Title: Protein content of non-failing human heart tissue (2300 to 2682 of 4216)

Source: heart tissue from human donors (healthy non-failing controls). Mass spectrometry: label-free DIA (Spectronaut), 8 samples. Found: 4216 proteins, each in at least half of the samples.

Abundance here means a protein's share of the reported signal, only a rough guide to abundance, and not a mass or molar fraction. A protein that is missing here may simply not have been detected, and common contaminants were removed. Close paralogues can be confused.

2300. ER membrane protein complex subunit 6 (EMC6) — 15 ppm
2301. Methionine--tRNA ligase, cytoplasmic (MARS1) — 15 ppm
2302. Proton-coupled zinc antiporter SLC30A9, mitochondrial (SLC30A9) — 15 ppm
2303. Large ribosomal subunit protein eL37 (RPL37) — 15 ppm
2304. Antileukoproteinase (SLPI) — 15 ppm
2305. Copper homeostasis protein cutC homolog (CUTC) — 15 ppm
2306. Rab-like protein 3 (RABL3) — 15 ppm
2307. Casein kinase II subunit alpha' (CSNK2A2) — 15 ppm
2308. Glutathione hydrolase 5 proenzyme (GGT5) — 15 ppm
2309. Oxygen-dependent coproporphyrinogen-III oxidase, mitochondrial (CPOX) — 15 ppm
2310. D-aminoacyl-tRNA deacylase 1 (DTD1) — 15 ppm
2311. Signal peptide peptidase-like 2A (SPPL2A) — 15 ppm
2312. Perilipin-3 (PLIN3) — 15 ppm
2313. Immunoglobulin heavy variable 5-10-1 (IGHV5-10-1) — 15 ppm
2314. Leucine-rich repeat flightless-interacting protein 2 (LRRFIP2) — 15 ppm
2315. Regucalcin (RGN) — 15 ppm
2316. Coagulation factor XII (F12) — 14 ppm
2317. Lamina-associated polypeptide 2, isoform alpha (TMPO) — 14 ppm
2318. Phenylalanine--tRNA ligase, mitochondrial (FARS2) — 14 ppm
2319. Dipeptidyl peptidase 1 (CTSC) — 14 ppm
2320. Ragulator complex protein LAMTOR1 (LAMTOR1) — 14 ppm
2321. Stimulator of interferon genes protein (STING1) — 14 ppm
2322. COP9 signalosome complex subunit 8 (COPS8) — 14 ppm
2323. FAST kinase domain-containing protein 5, mitochondrial (FASTKD5) — 14 ppm
2324. Large ribosomal subunit protein bL35m (MRPL35) — 14 ppm
2325. Splicing factor U2AF 65 kDa subunit (U2AF2) — 14 ppm
2326. ER membrane protein complex subunit 8 (EMC8) — 14 ppm
2327. E3 ubiquitin-protein ligase CHIP (STUB1) — 14 ppm
2328. Myosin-2 (MYH2) — 14 ppm
2329. Etoposide-induced protein 2.4 homolog (EI24) — 14 ppm
2330. AP-2 complex subunit alpha-2 (AP2A2) — 14 ppm
2331. Selenocysteine-specific elongation factor (EEFSEC) — 14 ppm
2332. Superkiller complex protein 8 (SKIC8) — 14 ppm
2333. Beta-parvin (PARVB) — 14 ppm
2334. Protein-S-isoprenylcysteine O-methyltransferase (ICMT) — 14 ppm
2335. Serine/threonine-protein kinase TNNI3K (TNNI3K) — 14 ppm
2336. Vesicle-associated membrane protein 3 (VAMP3) — 14 ppm
2337. Leucine--tRNA ligase, mitochondrial (LARS2) — 14 ppm
2338. RNA-binding protein 8A (RBM8A) — 14 ppm
2339. AP-1 complex subunit mu-1 (AP1M1) — 14 ppm
2340. Histone H1.3 (H1-3) — 14 ppm
2341. Large ribosomal subunit protein mL45 (MRPL45) — 14 ppm
2342. Ubiquitin carboxyl-terminal hydrolase isozyme L5 (UCHL5) — 14 ppm
2343. Peptidyl-prolyl cis-trans isomerase NIMA-interacting 4 (PIN4) — 14 ppm
2344. Protein NDRG3 (NDRG3) — 14 ppm
2345. Ubiquitin carboxyl-terminal hydrolase 7 (USP7) — 14 ppm
2346. GTPase IMAP family member 1 (GIMAP1) — 14 ppm
2347. Glycogen synthase kinase-3 alpha (GSK3A) — 14 ppm
2348. Hemoglobin subunit gamma-1 (HBG1) — 14 ppm
2349. Metaxin-1 (MTX1) — 14 ppm
2350. Nucleobindin-1 (NUCB1) — 14 ppm
2351. Protein C-mannosyl-transferase DPY19L1 (DPY19L1) — 14 ppm
2352. Endophilin-A2 (SH3GL1) — 14 ppm
2353. AP-1 complex subunit beta-1 (AP1B1) — 14 ppm
2354. U6 snRNA-associated Sm-like protein LSm8 (LSM8) — 14 ppm
2355. Eukaryotic translation initiation factor 5B (EIF5B) — 14 ppm
2356. Large ribosomal subunit protein uL16m (MRPL16) — 14 ppm
2357. Leucine-rich alpha-2-glycoprotein (LRG1) — 14 ppm
2358. Protein transport protein Sec24C (SEC24C) — 14 ppm
2359. Retinol-binding protein 1 (RBP1) — 14 ppm
2360. Signal peptidase complex subunit 1 (SPCS1) — 14 ppm
2361. Guanidinoacetate N-methyltransferase (GAMT) — 14 ppm
2362. Far upstream element-binding protein 2 (KHSRP) — 14 ppm
2363. Macrophage mannose receptor 1 (MRC1) — 14 ppm
2364. Immunoglobulin lambda variable 3-25 (IGLV3-25) — 14 ppm
2365. Peptidyl-prolyl cis-trans isomerase-like 3 (PPIL3) — 14 ppm
2366. FAST kinase domain-containing protein 4 (TBRG4) — 14 ppm
2367. Thy-1 membrane glycoprotein (THY1) — 14 ppm
2368. Complement factor D (CFD) — 14 ppm
2369. Spermine synthase (SMS) — 14 ppm
2370. Regulator of nonsense transcripts 1 (UPF1) — 14 ppm
2371. VIP36-like protein (LMAN2L) — 14 ppm
2372. Sorting nexin-9 (SNX9) — 14 ppm
2373. Secernin-3 (SCRN3) — 14 ppm
2374. DnaJ homolog subfamily B member 1 (DNAJB1) — 14 ppm
2375. Thioredoxin-related transmembrane protein 1 (TMX1) — 14 ppm
2376. PHD finger-like domain-containing protein 5A (PHF5A) — 14 ppm
2377. Vacuolar protein-sorting-associated protein 36 (VPS36) — 14 ppm
2378. Transformer-2 protein homolog alpha (TRA2A) — 14 ppm
2379. Tubulin gamma-1 chain (TUBG1) — 14 ppm
2380. AP2-associated protein kinase 1 (AAK1) — 14 ppm
2381. Complement component C8 alpha chain (C8A) — 14 ppm
2382. Thromboxane-A synthase (TBXAS1) — 14 ppm
2383. Thymidylate kinase (DTYMK) — 14 ppm
2384. Endoplasmic reticulum metallopeptidase 1 (ERMP1) — 14 ppm
2385. Peripherin (PRPH) — 14 ppm
2386. Choline dehydrogenase, mitochondrial (CHDH) — 14 ppm
2387. Semaphorin-3C (SEMA3C) — 14 ppm
2388. Signal peptidase complex subunit 3 (SPCS3) — 14 ppm
2389. Large ribosomal subunit protein mL48 (MRPL48) — 14 ppm
2390. Retinol dehydrogenase 11 (RDH11) — 14 ppm
2391. Apolipoprotein A-II (APOA2) — 14 ppm
2392. Eukaryotic translation initiation factor 1b (EIF1B) — 14 ppm
2393. Serine protease HTRA2, mitochondrial (HTRA2) — 14 ppm
2394. Transmembrane anterior posterior transformation protein 1 homolog (TAPT1) — 13 ppm
2395. Visinin-like protein 1 (VSNL1) — 13 ppm
2396. Membrane-associated progesterone receptor component 1 (PGRMC1) — 13 ppm
2397. Oxysterol-binding protein 1 (OSBP) — 13 ppm
2398. Large ribosomal subunit protein mL44 (MRPL44) — 13 ppm
2399. Mitochondrial intermediate peptidase (MIPEP) — 13 ppm
2400. Transmembrane 9 superfamily member 3 (TM9SF3) — 13 ppm
2401. Prostacyclin synthase (PTGIS) — 13 ppm
2402. Charged multivesicular body protein 5 (CHMP5) — 13 ppm
2403. Myotilin (MYOT) — 13 ppm
2404. Microsomal glutathione S-transferase 1 (MGST1) — 13 ppm
2405. MYG1 exonuclease (MYG1) — 13 ppm
2406. Ribosome-binding protein 1 (RRBP1) — 13 ppm
2407. Asparaginyl-tRNA synthetase (NARS2) — 13 ppm
2408. Acyl-CoA dehydrogenase family member 11 (ACAD11) — 13 ppm
2409. Arginase-1 (ARG1) — 13 ppm
2410. Mitochondrial import inner membrane translocase subunit Tim23 (TIMM23) — 13 ppm
2411. Large ribosomal subunit protein mL46 (MRPL46) — 13 ppm
2412. Interferon-induced transmembrane protein 1 (IFITM1) — 13 ppm
2413. Catenin delta-1 (CTNND1) — 13 ppm
2414. Rab GTPase-activating protein 1-like (RABGAP1L) — 13 ppm
2415. 116 kDa U5 small nuclear ribonucleoprotein component (EFTUD2) — 13 ppm
2416. FAD-dependent oxidoreductase domain-containing protein 1 (FOXRED1) — 13 ppm
2417. Splicing factor U2AF 35 kDa subunit (U2AF1) — 13 ppm
2418. Sodium-coupled neutral amino acid symporter 1 (SLC38A1) — 13 ppm
2419. Ubiquitin domain-containing protein UBFD1 (UBFD1) — 13 ppm
2420. WD repeat-containing protein 37 (WDR37) — 13 ppm
2421. Immunoglobulin lambda variable 8-61 (IGLV8-61) — 13 ppm
2422. Ras-related protein Rab-5C (RAB5C) — 13 ppm
2423. BRO1 domain-containing protein BROX (BROX) — 13 ppm
2424. Endophilin-B2 (SH3GLB2) — 13 ppm
2425. Glutamine synthetase (GLUL) — 13 ppm
2426. Ubiquitin-conjugating enzyme E2 H (UBE2H) — 13 ppm
2427. Gamma-soluble NSF attachment protein (NAPG) — 13 ppm
2428. Beta-adrenergic receptor kinase 1 (GRK2) — 13 ppm
2429. Protein CDV3 homolog (CDV3) — 13 ppm
2430. BUB3-interacting and GLEBS motif-containing protein ZNF207 (ZNF207) — 13 ppm
2431. NEDD8-activating enzyme E1 catalytic subunit (UBA3) — 13 ppm
2432. Beta-2-syntrophin (SNTB2) — 13 ppm
2433. PCI domain-containing protein 2 (PCID2) — 13 ppm
2434. Cytosolic phospholipase A2 gamma (PLA2G4C) — 13 ppm
2435. Na(+)/H(+) exchange regulatory cofactor NHE-RF2 (NHERF2) — 13 ppm
2436. Serine/threonine-protein phosphatase 2A 56 kDa regulatory subunit epsilon isoform (PPP2R5E) — 13 ppm
2437. Syntaxin-binding protein 3 (STXBP3) — 13 ppm
2438. Myeloblastin (PRTN3) — 13 ppm
2439. Ras-related protein M-Ras (MRAS) — 13 ppm
2440. Glypican-4 (GPC4) — 13 ppm
2441. Pre-mRNA-processing-splicing factor 8 (PRPF8) — 13 ppm
2442. Spectrin alpha chain, erythrocytic 1 (SPTA1) — 13 ppm
2443. Insulin-like growth factor-binding protein 5 (IGFBP5) — 13 ppm
2444. Complement component C6 (C6) — 13 ppm
2445. Sideroflexin-3 (SFXN3) — 13 ppm
2446. AFG1-like ATPase (AFG1L) — 13 ppm
2447. Vacuolar protein sorting-associated protein 4B (VPS4B) — 13 ppm
2448. DDB1- and CUL4-associated factor 8 (DCAF8) — 13 ppm
2449. Thyroid hormone receptor-associated protein 3 (THRAP3) — 13 ppm
2450. Phosphofurin acidic cluster sorting protein 1 (PACS1) — 13 ppm
2451. Vesicle transport protein GOT1B (GOLT1B) — 13 ppm
2452. Collagen alpha-1(XXI) chain (COL21A1) — 13 ppm
2453. Cytosolic 5'-nucleotidase 1A (NT5C1A) — 13 ppm
2454. Mitochondrial import inner membrane translocase subunit Tim17-B (TIMM17B) — 13 ppm
2455. Cx9C motif-containing protein 4 (CMC4) — 13 ppm
2456. SH3 domain-binding glutamic acid-rich-like protein 2 (SH3BGRL2) — 13 ppm
2457. Galactose mutarotase (GALM) — 13 ppm
2458. Plastin-2 (LCP1) — 13 ppm
2459. Serpin B9 (SERPINB9) — 13 ppm
2460. U6 snRNA-associated Sm-like protein LSm4 (LSM4) — 13 ppm
2461. TBC1 domain family member 17 (TBC1D17) — 13 ppm
2462. Ubiquitin-like modifier-activating enzyme 6 (UBA6) — 13 ppm
2463. Solute carrier family 2, facilitated glucose transporter member 1 (SLC2A1) — 13 ppm
2464. Heparin cofactor 2 (SERPIND1) — 13 ppm
2465. Nicastrin (NCSTN) — 13 ppm
2466. HLA class II histocompatibility antigen, DP beta 1 chain (HLA-DPB1) — 13 ppm
2467. Arsenite methyltransferase (AS3MT) — 13 ppm
2468. 3-ketodihydrosphingosine reductase (KDSR) — 13 ppm
2469. Scaffold attachment factor B1 (SAFB) — 13 ppm
2470. Mitochondrial import inner membrane translocase subunit Tim22 (TIMM22) — 13 ppm
2471. E3 ubiquitin-protein ligase RNF114 (RNF114) — 13 ppm
2472. Protein farnesyltransferase subunit beta (FNTB) — 13 ppm
2473. Phosphoacetylglucosamine mutase (PGM3) — 13 ppm
2474. N-acetylmuramoyl-L-alanine amidase (PGLYRP2) — 13 ppm
2475. Sushi repeat-containing protein SRPX (SRPX) — 13 ppm
2476. Mitochondrial fission process protein 1 (MTFP1) — 13 ppm
2477. Transmembrane 9 superfamily member 4 (TM9SF4) — 13 ppm
2478. LanC-like protein 2 (LANCL2) — 13 ppm
2479. Equilibrative nucleoside transporter 1 (SLC29A1) — 13 ppm
2480. Folate receptor beta (FOLR2) — 13 ppm
2481. Glutaredoxin-3 (GLRX3) — 13 ppm
2482. Unconventional myosin-Ib (MYO1B) — 13 ppm
2483. Gamma-aminobutyric acid receptor-associated protein-like 1 (GABARAPL1) — 12 ppm
2484. ER membrane protein complex subunit 5 (MMGT1) — 12 ppm
2485. RNA-binding protein 14 (RBM14) — 12 ppm
2486. Myeloid leukemia factor 2 (MLF2) — 12 ppm
2487. HCLS1-associated protein X-1 (HAX1) — 12 ppm
2488. Guanylate kinase (GUK1) — 12 ppm
2489. Mitochondrial calcium uniporter regulator 1 (MCUR1) — 12 ppm
2490. DNL-type zinc finger protein (DNLZ) — 12 ppm
2491. Ribosome assembly protein METTL17, mitochondrial (METTL17) — 12 ppm
2492. Quinone oxidoreductase PIG3 (TP53I3) — 12 ppm
2493. Beta-hexosaminidase subunit alpha (HEXA) — 12 ppm
2494. Putative lipid scramblase CLPTM1 (CLPTM1) — 12 ppm
2495. Sec1 family domain-containing protein 1 (SCFD1) — 12 ppm
2496. E3 ubiquitin-protein ligase RBX1 (RBX1) — 12 ppm
2497. Exportin-1 (XPO1) — 12 ppm
2498. PRA1 family protein 2 (PRAF2) — 12 ppm
2499. Actin-like protein 6A (ACTL6A) — 12 ppm
2500. Fibroblast growth factor 1 (FGF1) — 12 ppm
2501. Plexin domain-containing protein 2 (PLXDC2) — 12 ppm
2502. Transcription factor BTF3 homolog 4 (BTF3L4) — 12 ppm
2503. Large ribosomal subunit protein mL38 (MRPL38) — 12 ppm
2504. Coiled-coil domain-containing protein 90B, mitochondrial (CCDC90B) — 12 ppm
2505. Immunoglobulin heavy variable 4-4 (IGHV4-4) — 12 ppm
2506. Acetyl-CoA carboxylase 2 (ACACB) — 12 ppm
2507. Endoglin (ENG) — 12 ppm
2508. Calcium-regulated heat-stable protein 1 (CARHSP1) — 12 ppm
2509. Mannose-1-phosphate guanylyltransferase catalytic subunit beta (GMPPB) — 12 ppm
2510. Nicotinate-nucleotide pyrophosphorylase [carboxylating] (QPRT) — 12 ppm
2511. Peroxisomal acyl-coenzyme A oxidase 2 (ACOX2) — 12 ppm
2512. PAT complex subunit CCDC47 (CCDC47) — 12 ppm
2513. BOS complex subunit NCLN (NCLN) — 12 ppm
2514. Protein phosphatase Mn(2+)-dependent 1K (PPM1K) — 12 ppm
2515. Cytoplasmic dynein 1 light intermediate chain 2 (DYNC1LI2) — 12 ppm
2516. Inhibin beta E chain (INHBE) — 12 ppm
2517. Cytochrome c oxidase assembly protein COX11, mitochondrial (COX11) — 12 ppm
2518. Band 4.1-like protein 3 (EPB41L3) — 12 ppm
2519. NEDD8-activating enzyme E1 regulatory subunit (NAE1) — 12 ppm
2520. Bis(5'-nucleosyl)-tetraphosphatase [asymmetrical] (NUDT2) — 12 ppm
2521. Cadherin-5 (CDH5) — 12 ppm
2522. Bleomycin hydrolase (BLMH) — 12 ppm
2523. GPI-anchor transamidase component GPAA1 (GPAA1) — 12 ppm
2524. Cdc42-interacting protein 4 (TRIP10) — 12 ppm
2525. Cysteine-rich and transmembrane domain-containing protein 1 (CYSTM1) — 12 ppm
2526. Dehydrogenase/reductase SDR family member 1 (DHRS1) — 12 ppm
2527. Phospholysine phosphohistidine inorganic pyrophosphate phosphatase (LHPP) — 12 ppm
2528. Immunoglobulin heavy variable 4-28 (IGHV4-28) — 12 ppm
2529. Proteasome inhibitor PI31 subunit (PSMF1) — 12 ppm
2530. Succinate dehydrogenase assembly factor 2, mitochondrial (SDHAF2) — 12 ppm
2531. Transportin-1 (TNPO1) — 12 ppm
2532. Nurim (NRM) — 12 ppm
2533. Small integral membrane protein 1 (SMIM1) — 12 ppm
2534. DnaJ homolog subfamily B member 11 (DNAJB11) — 12 ppm
2535. CCHC-type zinc finger nucleic acid binding protein (CNBP) — 12 ppm
2536. ATP synthase mitochondrial F1 complex assembly factor 2 (ATPAF2) — 12 ppm
2537. Cytosolic iron-sulfur assembly component 3 (CIAO3) — 12 ppm
2538. Afadin (AFDN) — 12 ppm
2539. Lysosomal protective protein (CTSA) — 12 ppm
2540. Epsilon-sarcoglycan (SGCE) — 12 ppm
2541. Choline transporter-like protein 1 (SLC44A1) — 12 ppm
2542. Lipoyl synthase, mitochondrial (LIAS) — 12 ppm
2543. Epidermal growth factor-like protein 7 (EGFL7) — 12 ppm
2544. Complement C1r subcomponent (C1R) — 12 ppm
2545. Phosphatidylserine decarboxylase proenzyme, mitochondrial (PISD) — 12 ppm
2546. Protein PRRC1 (PRRC1) — 12 ppm
2547. Sequestosome-1 (SQSTM1) — 12 ppm
2548. Synaptobrevin homolog YKT6 (YKT6) — 12 ppm
2549. Ras GTPase-activating protein-binding protein 2 (G3BP2) — 12 ppm
2550. Trafficking protein particle complex subunit 1 (TRAPPC1) — 12 ppm
2551. Barrier-to-autointegration factor (BANF1) — 12 ppm
2552. Kynurenine--oxoglutarate transaminase 1 (KYAT1) — 12 ppm
2553. Peptidyl-prolyl cis-trans isomerase C (PPIC) — 12 ppm
2554. Cysteine and glycine-rich protein 2 (CSRP2) — 12 ppm
2555. Beta-1,3-glucosyltransferase (B3GLCT) — 12 ppm
2556. Ectonucleoside triphosphate diphosphohydrolase 1 (ENTPD1) — 12 ppm
2557. START domain-containing protein 10 (STARD10) — 12 ppm
2558. Coactosin-like protein (COTL1) — 12 ppm
2559. TRIO and F-actin-binding protein (TRIOBP) — 12 ppm
2560. Immunoglobulin lambda variable 1-51 (IGLV1-51) — 12 ppm
2561. Caveolin-2 (CAV2) — 12 ppm
2562. Solute carrier family 12 member 7 (SLC12A7) — 12 ppm
2563. Splicing factor 3A subunit 2 (SF3A2) — 12 ppm
2564. Golgin subfamily A member 5 (GOLGA5) — 12 ppm
2565. Replication protein A 32 kDa subunit (RPA2) — 12 ppm
2566. Histone H2B type 2-K1 (H2BK1) — 12 ppm
2567. V-type proton ATPase subunit E 1 (ATP6V1E1) — 12 ppm
2568. Epsin-1 (EPN1) — 12 ppm
2569. Surfeit locus protein 1 (SURF1) — 12 ppm
2570. Sulfotransferase 1A3 (SULT1A3/SULT1A4) — 12 ppm
2571. 5'-AMP-activated protein kinase subunit beta-2 (PRKAB2) — 12 ppm
2572. Translation machinery-associated protein 7 (TMA7) — 12 ppm
2573. Dynein light chain 1, cytoplasmic (DYNLL1) — 12 ppm
2574. Protein Wnt-2b (WNT2B) — 12 ppm
2575. NHP2-like protein 1 (SNU13) — 12 ppm
2576. Early endosome antigen 1 (EEA1) — 12 ppm
2577. Charged multivesicular body protein 2b (CHMP2B) — 12 ppm
2578. Death-associated protein kinase 3 (DAPK3) — 12 ppm
2579. Host cell factor 1 (HCFC1) — 12 ppm
2580. Protein Hikeshi (HIKESHI) — 12 ppm
2581. Lipase maturation factor 2 (LMF2) — 12 ppm
2582. Tetranectin (CLEC3B) — 12 ppm
2583. Casein kinase II subunit beta (CSNK2B) — 12 ppm
2584. Guanylate-binding protein 1 (GBP1) — 12 ppm
2585. Exocyst complex component 1 (EXOC1) — 11 ppm
2586. Proteasome subunit beta type-9 (PSMB9) — 11 ppm
2587. Phosphopentomutase (PGM2) — 11 ppm
2588. Cytoskeleton-associated protein 5 (CKAP5) — 11 ppm
2589. Ras-related GTP-binding protein D (RRAGD) — 11 ppm
2590. Dehydrogenase/reductase SDR family member 11 (DHRS11) — 11 ppm
2591. CapZ-interacting protein (RCSD1) — 11 ppm
2592. Bone marrow proteoglycan (PRG2) — 11 ppm
2593. Exportin-2 (CSE1L) — 11 ppm
2594. Metalloendopeptidase OMA1, mitochondrial (OMA1) — 11 ppm
2595. Translocation protein SEC62 (SEC62) — 11 ppm
2596. ERO1-like protein alpha (ERO1A) — 11 ppm
2597. Microtubule-associated protein 1 light chain 3 alpha (MAP1LC3A) — 11 ppm
2598. Serine/threonine-protein kinase OSR1 (OXSR1) — 11 ppm
2599. Four and a half LIM domains protein 3 (FHL3) — 11 ppm
2600. Phosphomannomutase 2 (PMM2) — 11 ppm
2601. CD109 antigen (CD109) — 11 ppm
2602. Protein SCO2 homolog, mitochondrial (SCO2) — 11 ppm
2603. Kallistatin (SERPINA4) — 11 ppm
2604. Lipopolysaccharide-responsive and beige-like anchor protein (LRBA) — 11 ppm
2605. Rho guanine nucleotide exchange factor 7 (ARHGEF7) — 11 ppm
2606. Apolipoprotein C-I (APOC1) — 11 ppm
2607. Tenascin (TNC) — 11 ppm
2608. ADP-ribosylation factor 5 (ARF5) — 11 ppm
2609. 5'-nucleotidase (NT5E) — 11 ppm
2610. Cytosolic purine 5'-nucleotidase (NT5C2) — 11 ppm
2611. Secretory carrier-associated membrane protein 2 (SCAMP2) — 11 ppm
2612. Transforming acidic coiled-coil-containing protein 2 (TACC2) — 11 ppm
2613. Lysosomal Pro-X carboxypeptidase (PRCP) — 11 ppm
2614. Trafficking protein particle complex subunit 6B (TRAPPC6B) — 11 ppm
2615. Vacuolar-sorting protein SNF8 (SNF8) — 11 ppm
2616. Ras-related protein Rab-24 (RAB24) — 11 ppm
2617. Dematin (DMTN) — 11 ppm
2618. Trafficking protein particle complex subunit 3 (TRAPPC3) — 11 ppm
2619. Synaptophysin-like protein 2 (SYPL2) — 11 ppm
2620. Mannose-1-phosphate guanylyltransferase regulatory subunit alpha (GMPPA) — 11 ppm
2621. Signal peptide peptidase (HM13) — 11 ppm
2622. Prolyl endopeptidase-like (PREPL) — 11 ppm
2623. Deoxyguanosine kinase, mitochondrial (DGUOK) — 11 ppm
2624. Hsp70-binding protein 1 (HSPBP1) — 11 ppm
2625. Large ribosomal subunit protein bL28m (MRPL28) — 11 ppm
2626. U6 snRNA-associated Sm-like protein LSm2 (LSM2) — 11 ppm
2627. Cleavage and polyadenylation specificity factor subunit 6 (CPSF6) — 11 ppm
2628. E3 SUMO-protein ligase RanBP2 (RANBP2) — 11 ppm
2629. Thialysine N-epsilon-acetyltransferase (SAT2) — 11 ppm
2630. Mitofusin-1 (MFN1) — 11 ppm
2631. 1-phosphatidylinositol 4,5-bisphosphate phosphodiesterase delta-3 (PLCD3) — 11 ppm
2632. Leucine-rich repeat-containing protein 14B (LRRC14B) — 11 ppm
2633. GTP-binding protein Di-Ras1 (DIRAS1) — 11 ppm
2634. Immunoglobulin lambda variable 3-9 (IGLV3-9) — 11 ppm
2635. AP-3 complex subunit sigma-1 (AP3S1) — 11 ppm
2636. E3 ubiquitin/ISG15 ligase TRIM25 (TRIM25) — 11 ppm
2637. ADP-ribosylation factor 6 (ARF6) — 11 ppm
2638. ATP-binding cassette sub-family F member 3 (ABCF3) — 11 ppm
2639. Heat shock protein 105 kDa (HSPH1) — 11 ppm
2640. Transmembrane protein 177 (TMEM177) — 11 ppm
2641. RAF proto-oncogene serine/threonine-protein kinase (RAF1) — 11 ppm
2642. KIF-binding protein (KIFBP) — 11 ppm
2643. Translin-associated protein X (TSNAX) — 11 ppm
2644. MOB kinase activator 1A (MOB1A) — 11 ppm
2645. Vesicle transport through interaction with t-SNAREs homolog 1B (VTI1B) — 11 ppm
2646. 17S U2 SnRNP complex component HTATSF1 (HTATSF1) — 11 ppm
2647. Armadillo repeat-containing X-linked protein 2 (ARMCX2) — 11 ppm
2648. Protein kish-A (TMEM167A) — 11 ppm
2649. Paxillin (PXN) — 11 ppm
2650. LYR motif-containing protein 1 (LYRM1) — 11 ppm
2651. Actin-binding LIM protein 2 (ABLIM2) — 11 ppm
2652. Ubiquitin-like modifier-activating enzyme 5 (UBA5) — 11 ppm
2653. Protein phosphatase 1B (PPM1B) — 11 ppm
2654. Calcium/calmodulin-dependent protein kinase type II subunit alpha (CAMK2A) — 11 ppm
2655. Thrombospondin-1 (THBS1) — 11 ppm
2656. Ral guanine nucleotide dissociation stimulator-like 2 (RGL2) — 11 ppm
2657. Nucleolar protein 3 (NOL3) — 11 ppm
2658. Peroxisomal acyl-coenzyme A oxidase 1 (ACOX1) — 11 ppm
2659. Cytochrome c oxidase subunit 7B, mitochondrial (COX7B) — 11 ppm
2660. Protein transport protein Sec24B (SEC24B) — 11 ppm
2661. DNA topoisomerase 1 (TOP1) — 11 ppm
2662. Large ribosomal subunit protein uL3m (MRPL3) — 11 ppm
2663. Hyaluronan and proteoglycan link protein 1 (HAPLN1) — 11 ppm
2664. Methylthioribulose-1-phosphate dehydratase (APIP) — 11 ppm
2665. CDK5 regulatory subunit-associated protein 3 (CDK5RAP3) — 11 ppm
2666. Monocarboxylate transporter 2 (SLC16A7) — 11 ppm
2667. Secernin-2 (SCRN2) — 11 ppm
2668. 1-acyl-sn-glycerol-3-phosphate acyltransferase beta (AGPAT2) — 11 ppm
2669. Rho-associated protein kinase 1 (ROCK1) — 11 ppm
2670. Protein jagunal homolog 1 (JAGN1) — 11 ppm
2671. Protein enabled homolog (ENAH) — 11 ppm
2672. Ubiquitin-conjugating enzyme E2 R2 (UBE2R2) — 11 ppm
2673. Cyclin-dependent kinase 4 (CDK4) — 11 ppm
2674. Translation initiation factor eIF2B subunit delta (EIF2B4) — 11 ppm
2675. Charged multivesicular body protein 3 (CHMP3) — 11 ppm
2676. Transmembrane protein 186 (TMEM186) — 11 ppm
2677. Hepatocyte growth factor-regulated tyrosine kinase substrate (HGS) — 11 ppm
2678. Apoptotic chromatin condensation inducer in the nucleus (ACIN1) — 11 ppm
2679. CLIP-associating protein 1 (CLASP1) — 11 ppm
2680. ADAMTS-like protein 5 (ADAMTSL5) — 11 ppm
2681. Eukaryotic translation initiation factor 3 subunit F (EIF3F) — 11 ppm
2682. Glucosamine-6-phosphate deaminase 2 (GNPDA2) — 11 ppm